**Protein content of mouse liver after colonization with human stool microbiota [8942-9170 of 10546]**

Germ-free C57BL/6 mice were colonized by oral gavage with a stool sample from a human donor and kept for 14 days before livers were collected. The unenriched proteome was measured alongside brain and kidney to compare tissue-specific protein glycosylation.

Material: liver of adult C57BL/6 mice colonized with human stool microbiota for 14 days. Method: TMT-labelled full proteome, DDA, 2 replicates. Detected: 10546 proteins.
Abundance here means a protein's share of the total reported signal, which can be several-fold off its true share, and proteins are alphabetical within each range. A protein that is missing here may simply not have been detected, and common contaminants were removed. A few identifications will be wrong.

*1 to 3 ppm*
Gene,Accession
2700097O09Rik,Q6PGK3
A2m,Q6GQT1
Aar2,Q9D2V5
Abt1,Q9QYL7
Acbd7,Q9D258
Acvr2a,P27038
Adam15,O88839
Adgra1,Q8C4G9
Adipor1,Q91VH1
Ano3,A2AHL1
Ap5s1,Q9D742
Apol7a,B2RT54
Arl10,Q9QXJ4
Arl5b,Q9D4P0
Atp23,Q9CWQ3
Atp2a1,Q8R429
B1ARW8,B1ARW8
B4galt7,Q8R087
Baz1a,O88379
Bbln,P58686
Bclaf3,A2AG58
Ca15,Q99N23
Cacng4,Q9JJV4
Ccdc120,A2AEV7
Ccdc160,Q3UYG1
Ccnc,Q62447
Ccnd1,P25322
Cd14,P10810
Cd55,Q61475
Cd84,Q18PI6
Cdc42ep5,Q9Z0X0
Cdh15,P33146
Cdh19,E9Q3A7
Cdh20,Q9Z0M3
Cdh4,P39038
Cep128,Q8BI22
Cep78,Q6IRU7
Chrm3,Q9ERZ3
Clmp,Q8R373
Cluap1,Q8R3P7
Cngb1,E1AZ71
Csnk1g1,Q8BTH8
Cyp2c38,P56655
Ddx25,Q9QY15
Dennd2d,Q91VV4
Dgcr6,O35347
Dnajc18,Q9CZJ9
Dnajc4,Q9D844
Dok5,Q91ZM9
Drd1,Q61616
Dtx3,Q80V91
Dync2i2,Q5U4F6
Dynlt3,P56387
Eef2kmt,Q3UZW7
Eeig2,Q8BQS4
Elf1,Q60775
Elk4,P41158
Emilin2,Q8K482
Emx1,Q04742
Entpd3,Q8BFW6
Eps8l1,Q8R5F8
Ermap,Q9JLN5
Ern1,Q9EQY0
Esrp1,Q3US41
Eya3,P97480
Fan1,Q69ZT1
Fbxw2,Q60584
Fbxw8,Q8BIA4
Fez2,Q6TYB5
Fgfr1,P16092
Frk,Q922K9
Frmd6,Q8C0V9
Frs2,Q8C180
Fyb2,A2A995
Gid4,Q9CPY6
Gm6710,A2ART0
Gng8,P63078
Gp1bb,P56400
Gpalpp1,Q69ZC8
Grap,Q9CX99
Grpel2,O88396
Hdac7,Q8C2B3
Hdac8,Q8VH37
Hoxd8,P23463
Hrh1,P70174
Ice2,Q3UZ18
Icoslg,Q9JHJ8
Il13ra1,O09030
Il33,Q8BVZ5
Imp4,Q8VHZ7
Inafm2,A0A1L1STD6
Inip,Q3TXT3
Ino80b,Q99PT3
Irf2,P23906
Itgb6,Q9Z0T9
Jade2,Q6ZQF7
Kcnj13,P86046
Kcnk12,Q76M80
Kctd20,Q8CDD8
Kiaa0232,Q80U59
Kifc2,O08672
Klc3,Q91W40
Klf12,O35738
Klf13,Q9JJZ6
Klf9,O35739
Kmt2b,O08550
Lancl3,Q8CD19
Lrch2,Q3UMG5
Lrfn4,Q80XU8
Lrrc24,Q8BHA1
Lrrc45,Q8CIM1
Lrrk1,Q3UHC2
Ltbp4,Q8K4G1
Macir,Q8VEB3
Mafk,Q61827
Mbip,Q99LQ1
Mctp2,Q5RJH2
Megf8,P60882
Mettl21A,Q9CQL0
Mettl5,Q8K1A0
Mid2,Q9QUS6
Mier3,Q3UHF3
Mknk1,O08605
Mmp19,Q9JHI0
Morn4,Q6PGF2
Myrip,Q8K3I4
Nanos1,Q80WY3
Nat1,P50294
Nat14,Q8BVG8
Natd1,Q9DBW3
Ndn,P25233
Nek8,Q91ZR4
Nicn1,Q9CQM0
Nipa2,Q9JJC8
Nphp4,P59240
Nr1d2,Q60674
Nr2c1,Q505F1
Nrf1,Q9WU00
Nufip1,Q9QXX8
Oas1a,P11928
Olfml3,Q8BK62
Otud3,B1AZ99
Pde7b,Q9QXQ1
Pdha2,P35487
Pdpn,Q62011
Pdyn,O35417
Pdzd4,Q9QY39
Pgap4,Q91YV9
Phc3,Q8CHP6
Phlda3,Q9WV95
Phrf1,A6H619
Pibf1,E9Q6K3
Pnp2,Q9D8C9
Podn,Q7TQ62
Pou3f3,P31361
Ppp1r14a,Q91VC7
Ppp1r14c,Q8R4S0
Ppp1r3d,A2AJW4
Prmt6,Q6NZB1
Prr5,Q812A5
Rad1,Q9QWZ1
Rcan3,Q9JKK0
Rdh12,Q8BYK4
Rdh5,O55240
Rnf135,Q9CWS1
Ropn1l,Q9EQ00
Ror1,Q9Z139
Rtl8b,Q9D1F0
Rtn2,O70622
Rtn4rl2,Q7M6Z0
Rtp4,Q9ER80
Satb2,Q8VI24
Scn3a,A2ASI5
Senp2,Q91ZX6
Senp6,Q6P7W0
Sgsm2,Q80U12
Shc2,Q8BMC3
Slc17a1,Q61983
Slc25a38,Q91XD8
Slc2a4,P14142
Slc35d2,Q762D5
Slc35f1,Q8BGK5
Slc38a2,Q8CFE6
Slc38a9,Q8BGD6
Slc44a3,Q921V7
Slc9a5,B2RXE2
Slco1a4,Q9EP96
Slitrk3,Q810B9
Smad1,P70340
Smarca1,Q6PGB8
Smc6,Q924W5
Snx10,Q9CWT3
Sobp,Q0P5V2
Spp2,Q8K1I3
Stambpl1,Q76N33
Suz12,Q80U70
Swsap1,Q8VCI7
Syde2,E9PUP1
Syngr1,O55100
Tarbp1,E9Q368
Tbc1d19,Q8VDV7
Tdg,P56581
Thap11,Q9JJD0
Timp2,P25785
Tlr2,Q9QUN7
Tmc6,Q7TN60
Tmem108,Q8BHE4
Tmem161a,Q8VCA6
Tmem231,Q3U284
Tnrc6a,Q3UHK8
Tob1,Q61471
Tpgs2,Q66JT5
Trim41,Q5NCC3
Tspyl1,O88852
Tubg2,Q8VCK3
Ube2d1,P61080
Ube2ql1,A0PJN4
Ubn1,Q4G0F8
Ucp3,P56501
Wwtr1,Q9EPK5
Xylt1,Q811B1
Yjefn3,F6W8I0
Zc3h3,Q8CHP0
Zfp362,B1ASA5
Znf462,B1AWL2
Znf629,Q6A085
Znf668,Q8K2R5
Znf746,Q3U133
Znf768,Q8R0T2